## GRIP domain-containing protein (GOLGA1), Gallus gallus

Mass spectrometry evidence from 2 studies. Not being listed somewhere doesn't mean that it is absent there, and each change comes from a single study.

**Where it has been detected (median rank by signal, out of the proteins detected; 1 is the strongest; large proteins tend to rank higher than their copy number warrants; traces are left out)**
• DT40 cells; no. 3600 of 6100 (1 study)

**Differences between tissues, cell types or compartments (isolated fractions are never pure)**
• migrasomes (collagen) vs cell body — Gallus gallus embryo cells — 1.4× lower (n=3)
• migrasomes (trypsin) vs cell body — Gallus gallus embryo cells — 1.4× lower (n=2)